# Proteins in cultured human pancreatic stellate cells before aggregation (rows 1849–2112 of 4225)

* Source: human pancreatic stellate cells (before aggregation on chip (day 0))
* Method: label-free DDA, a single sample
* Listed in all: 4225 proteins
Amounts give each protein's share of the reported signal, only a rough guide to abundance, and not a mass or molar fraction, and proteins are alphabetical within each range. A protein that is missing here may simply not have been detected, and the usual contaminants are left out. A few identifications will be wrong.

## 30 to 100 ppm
* AAK1 – AP2-associated protein kinase 1
* ACSS2 – Acetyl-coenzyme A synthetase, cytoplasmic
* ACY1 – Aminoacylase-1
* ADAM10 – Disintegrin and metalloproteinase domain-containing protein 10
* ADD1 – Alpha-adducin
* AFG3L2 – Mitochondrial inner membrane m-AAA protease component AFG3L2
* ALDH3A2 – Aldehyde dehydrogenase family 3 member A2
* ALYREF – THO complex subunit 4
* AMPD2 – AMP deaminase 2
* ANKRD13A – Ankyrin repeat domain-containing protein 13A
* ANLN – Anillin
* ANPEP – Aminopeptidase N
* AP2S1 – AP-2 complex subunit sigma
* AP3B1 – AP-3 complex subunit beta-1
* AP3M1 – AP-3 complex subunit mu-1
* APOL2 – Apolipoprotein L2
* AQR – RNA helicase aquarius
* ARF5 – ADP-ribosylation factor 5
* ARFGAP3 – ADP-ribosylation factor GTPase-activating protein 3
* ARL8B – ADP-ribosylation factor-like protein 8B
* ATP2B4 – Plasma membrane calcium-transporting ATPase 4
* ATP2C1 – Calcium-transporting ATPase type 2C member 1
* ATXN2L – Ataxin-2-like protein
* BAX – Apoptosis regulator BAX
* BCAT2 – Branched-chain-amino-acid aminotransferase, mitochondrial
* BROX – BRO1 domain-containing protein BROX
* C11orf68 – UPF0696 protein C11orf68
* C12orf57 – Protein C10
* CALB1 – Calbindin
* CD276 – CD276 antigen
* CD46 – Membrane cofactor protein
* CDC5L – Cell division cycle 5-like protein
* CDH2 – Cadherin-2
* CDV3 – Protein CDV3 homolog
* CEBPZ – CCAAT/enhancer-binding protein zeta
* CFAP20 – Cilia- and flagella-associated protein 20
* CHERP – Calcium homeostasis endoplasmic reticulum protein
* CHMP4A – Charged multivesicular body protein 4a
* CHMP6 – Charged multivesicular body protein 6
* CLPP – ATP-dependent Clp protease proteolytic subunit, mitochondrial
* COASY – Bifunctional coenzyme A synthase
* COG4 – Conserved oligomeric Golgi complex subunit 4
* COPS7A – COP9 signalosome complex subunit 7a
* COX5A – Cytochrome c oxidase subunit 5A, mitochondrial
* CPVL – Probable serine carboxypeptidase CPVL
* CRK – Adapter molecule crk
* CSNK1A1 – Casein kinase I isoform alpha
* CTBP2 – C-terminal-binding protein 2
* CTNNA2 – Catenin alpha-2
* CTNNBL1 – Beta-catenin-like protein 1
* DBNL – Drebrin-like protein
* DBR1 – Lariat debranching enzyme
* DCTD – Deoxycytidylate deaminase
* DDRGK1 – DDRGK domain-containing protein 1
* DDX24 – ATP-dependent RNA helicase DDX24
* DDX42 – ATP-dependent RNA helicase DDX42
* DENR – Density-regulated protein
* DHRS7 – Dehydrogenase/reductase SDR family member 7
* DHX36 – ATP-dependent DNA/RNA helicase DHX36
* DNAJC11 – DnaJ homolog subfamily C member 11
* DNAJC7 – DnaJ homolog subfamily C member 7
* DNASE2 – Deoxyribonuclease-2-alpha
* DNMT1 – DNA (cytosine-5)-methyltransferase 1
* DOCK7 – Dedicator of cytokinesis protein 7
* DRG1 – Developmentally-regulated GTP-binding protein 1
* DYNLT1 – Dynein light chain Tctex-type 1
* ECHDC1 – Ethylmalonyl-CoA decarboxylase
* EIF2AK2 – Interferon-induced, double-stranded RNA-activated protein kinase
* EIF2B5 – Translation initiation factor eIF2B subunit epsilon
* EIF4E2 – Eukaryotic translation initiation factor 4E type 2
* ELP3 – Elongator complex protein 3
* EMG1 – Ribosomal RNA small subunit methyltransferase NEP1
* ENO3 – Beta-enolase
* EPHA2 – Ephrin type-A receptor 2
* ERBIN – Erbin
* ERC1 – ELKS/Rab6-interacting/CAST family member 1
* ERMP1 – Endoplasmic reticulum metallopeptidase 1
* ESYT2 – Extended synaptotagmin-2
* ETHE1 – Persulfide dioxygenase ETHE1, mitochondrial
* EXOC5 – Exocyst complex component 5
* EXOSC2 – Exosome complex component RRP4
* EXOSC5 – Exosome complex component RRP46
* EXOSC6 – Exosome complex component MTR3
* EXOSC8 – Exosome complex component RRP43
* FAM114A1 – Protein NOXP20
* FAM177A1 – Protein FAM177A1
* FAM98B – Protein FAM98B
* FKBP2 – Peptidyl-prolyl cis-trans isomerase FKBP2
* FMR1 – Fragile X messenger ribonucleoprotein 1
* FNTA – Protein farnesyltransferase/geranylgeranyltransferase type-1 subunit alpha
* GALNT7 – N-acetylgalactosaminyltransferase 7
* GAR1 – H/ACA ribonucleoprotein complex subunit 1
* GCG – Pro-glucagon
* GEMIN5 – Gem-associated protein 5
* GID8 – Glucose-induced degradation protein 8 homolog
* GMPR2 – GMP reductase 2
* GNL1 – Guanine nucleotide-binding protein-like 1
* GOLIM4 – Golgi integral membrane protein 4
* GRWD1 – Glutamate-rich WD repeat-containing protein 1
* GSDMD – Gasdermin-D
* GSTT1 – Glutathione S-transferase theta-1
* HBS1L – HBS1-like protein
* HDGFL2 – Hepatoma-derived growth factor-related protein 2
* HMGCL – Hydroxymethylglutaryl-CoA lyase, mitochondrial
* HTT – Huntingtin
* HYPK – Huntingtin-interacting protein K
* ICAM1 – Intercellular adhesion molecule 1
* IDH3B – Isocitrate dehydrogenase [NAD] subunit beta, mitochondrial
* IMP3 – U3 small nucleolar ribonucleoprotein protein IMP3
* IRGQ – Immunity-related GTPase family Q protein
* ISYNA1 – Inositol-3-phosphate synthase 1
* ITPA – Inosine triphosphate pyrophosphatase
* KDM1A – Lysine-specific histone demethylase 1A
* KYAT3 – Kynurenine--oxoglutarate transaminase 3
* LANCL2 – LanC-like protein 2
* LARP4B – La-related protein 4B
* LBR – Delta(14)-sterol reductase LBR
* LGALS3BP – Galectin-3-binding protein
* LRRC47 – Leucine-rich repeat-containing protein 47
* LYAR – Cell growth-regulating nucleolar protein
* LZIC – Protein LZIC
* MAN2A1 – Alpha-mannosidase 2
* MAN2B1 – Lysosomal alpha-mannosidase
* MAP2K3 – Dual specificity mitogen-activated protein kinase kinase 3
* MAP3K20 – Mitogen-activated protein kinase kinase kinase 20
* MDC1 – Mediator of DNA damage checkpoint protein 1
* MED20 – Mediator of RNA polymerase II transcription subunit 20
* MELTF – Melanotransferrin
* MEMO1 – Protein MEMO1
* MOB4 – MOB-like protein phocein
* MON2 – Protein MON2 homolog
* MPDU1 – Mannose-P-dolichol utilization defect 1 protein
* MRPL20 – Large ribosomal subunit protein bL20m
* MRPL37 – Large ribosomal subunit protein mL37
* MRPL38 – Large ribosomal subunit protein mL38
* MTX2 – Metaxin-2
* MXRA7 – Matrix-remodeling-associated protein 7
* MYO1E – Unconventional myosin-Ie
* NAA10 – N-alpha-acetyltransferase 10
* NCOA5 – Nuclear receptor coactivator 5
* NDUFA4 – Cytochrome c oxidase subunit NDUFA4
* NDUFB10 – NADH dehydrogenase [ubiquinone] 1 beta subcomplex subunit 10
* NDUFB11 – NADH dehydrogenase [ubiquinone] 1 beta subcomplex subunit 11, mitochondrial
* NECTIN2 – Nectin-2
* NFKB1 – Nuclear factor NF-kappa-B p105 subunit
* NFU1 – NFU1 iron-sulfur cluster scaffold homolog, mitochondrial
* NIFK – MKI67 FHA domain-interacting nucleolar phosphoprotein
* NIP7 – 60S ribosome subunit biogenesis protein NIP7 homolog
* NIPSNAP3A – Protein NipSnap homolog 3A
* NLN – Neurolysin, mitochondrial
* NMI – N-myc-interactor
* NOL9 – Polynucleotide 5'-hydroxyl-kinase NOL9
* NT5C – 5'(3')-deoxyribonucleotidase, cytosolic type
* NUDT2 – Bis(5'-nucleosyl)-tetraphosphatase [asymmetrical]
* NUP188 – Nucleoporin NUP188
* NUP214 – Nuclear pore complex protein Nup214
* NUP58 – Nucleoporin p58/p45
* NUP88 – Nuclear pore complex protein Nup88
* NUP98 – Nuclear pore complex protein Nup98-Nup96
* OSBPL11 – Oxysterol-binding protein-related protein 11
* PCCB – Propionyl-CoA carboxylase beta chain, mitochondrial
* PCYT2 – Ethanolamine-phosphate cytidylyltransferase
* PEF1 – Peflin
* PEX14 – Peroxisomal membrane protein PEX14
* PFDN5 – Prefoldin subunit 5
* PKP1 – Plakophilin-1
* PNMA2 – Paraneoplastic antigen Ma2
* PNN – Pinin
* PNPO – Pyridoxine-5'-phosphate oxidase
* PODXL – Podocalyxin
* POLA2 – DNA polymerase alpha subunit B
* POLR2C – DNA-directed RNA polymerase II subunit RPB3
* PPIL1 – Peptidyl-prolyl cis-trans isomerase-like 1
* PPP2R5E – Serine/threonine-protein phosphatase 2A 56 kDa regulatory subunit epsilon isoform
* PRPF31 – U4/U6 small nuclear ribonucleoprotein Prp31
* PSMB10 – Proteasome subunit beta type-10
* PSMG1 – Proteasome assembly chaperone 1
* PSMG2 – Proteasome assembly chaperone 2
* PTBP3 – Polypyrimidine tract-binding protein 3
* PTTG1IP – Pituitary tumor-transforming gene 1 protein-interacting protein
* PUM3 – Pumilio homolog 3
* RAB11B – Ras-related protein Rab-11B
* RAB8B – Ras-related protein Rab-8B
* RABAC1 – Prenylated Rab acceptor protein 1
* RBM25 – RNA-binding protein 25
* RFC3 – Replication factor C subunit 3
* RIPK1 – Receptor-interacting serine/threonine-protein kinase 1
* RPF2 – Ribosome production factor 2 homolog
* RPL29 – Large ribosomal subunit protein eL29
* RPS6KA3 – Ribosomal protein S6 kinase alpha-3
* RTCA – RNA 3'-terminal phosphate cyclase
* SAFB – Scaffold attachment factor B1
* SAP18 – Histone deacetylase complex subunit SAP18
* SARS2 – Serine--tRNA ligase, mitochondrial
* SCAMP3 – Secretory carrier-associated membrane protein 3
* SCARB1 – Scavenger receptor class B member 1
* SCCPDH – Saccharopine dehydrogenase-like oxidoreductase
* SCD – Stearoyl-CoA desaturase
* SEC11A – Signal peptidase complex catalytic subunit SEC11A
* SEC63 – Translocation protein SEC63 homolog
* SEH1L – Nucleoporin SEH1
* SEL1L – Protein sel-1 homolog 1
* SELENBP1 – Methanethiol oxidase
* SERINC1 – Serine incorporator 1
* SIN3A – Paired amphipathic helix protein Sin3a
* SLC7A1 – High affinity cationic amino acid transporter 1
* SLK – STE20-like serine/threonine-protein kinase
* SNRNP40 – U5 small nuclear ribonucleoprotein 40 kDa protein
* SNRPF – Small nuclear ribonucleoprotein F
* SNX1 – Sorting nexin-1
* SOAT1 – Sterol O-acyltransferase 1
* SON – Protein SON
* SPATS2L – SPATS2-like protein
* SPCS3 – Signal peptidase complex subunit 3
* SRPRA – Signal recognition particle receptor subunit alpha
* SRPRB – Signal recognition particle receptor subunit beta
* SRRM1 – Serine/arginine repetitive matrix protein 1
* SRSF2 – Serine/arginine-rich splicing factor 2
* SRSF5 – Serine/arginine-rich splicing factor 5
* STAM2 – Signal transducing adapter molecule 2
* STAT2 – Signal transducer and activator of transcription 2
* STK4 – Serine/threonine-protein kinase 4
* STOM – Stomatin
* STT3B – Dolichyl-diphosphooligosaccharide--protein glycosyltransferase subunit STT3B
* STX12 – Syntaxin-12
* STXBP2 – Syntaxin-binding protein 2
* SUB1 – Activated RNA polymerase II transcriptional coactivator p15
* SUN2 – SUN domain-containing protein 2
* SUPT6H – Transcription elongation factor SPT6
* TATDN1 – Deoxyribonuclease TATDN1
* TAX1BP3 – Tax1-binding protein 3
* TBC1D2 – TBC1 domain family member 2A
* TBC1D23 – TBC1 domain family member 23
* TBK1 – Serine/threonine-protein kinase TBK1
* TBL3 – Transducin beta-like protein 3
* THOC3 – THO complex subunit 3
* TIA1 – Cytotoxic granule associated RNA binding protein TIA1
* TNPO3 – Transportin-3
* TP53I3 – Quinone oxidoreductase PIG3
* TPMT – Thiopurine S-methyltransferase
* TRAPPC4 – Trafficking protein particle complex subunit 4
* TRIM21 – E3 ubiquitin-protein ligase TRIM21
* TRIM25 – E3 ubiquitin/ISG15 ligase TRIM25
* TRMT112 – Multifunctional methyltransferase subunit TRM112-like protein
* U2SURP – U2 snRNP-associated SURP motif-containing protein
* UBAP2L – Ubiquitin-associated protein 2-like
* UBE2A – Ubiquitin-conjugating enzyme E2 A
* UBE2G1 – Ubiquitin-conjugating enzyme E2 G1
* UBE2T – Ubiquitin-conjugating enzyme E2 T
* UBE4A – Ubiquitin conjugation factor E4 A
* UBL5 – Ubiquitin-like protein 5
* UQCRH – Cytochrome b-c1 complex subunit 6, mitochondrial
* USP13 – Ubiquitin carboxyl-terminal hydrolase 13
* UTP18 – U3 small nucleolar RNA-associated protein 18 homolog
* VIL1 – Villin-1
* VPS51 – Vacuolar protein sorting-associated protein 51 homolog
* WBP2 – WW domain-binding protein 2
* WDR26 – WD repeat-containing protein 26
* WDR3 – WD repeat-containing protein 3
* XAB2 – Pre-mRNA-splicing factor SYF1
* XRCC1 – DNA repair protein XRCC1
* YIPF5 – Protein YIPF5
* ZFPL1 – Zinc finger protein-like 1
* ZRANB2 – Zinc finger Ran-binding domain-containing protein 2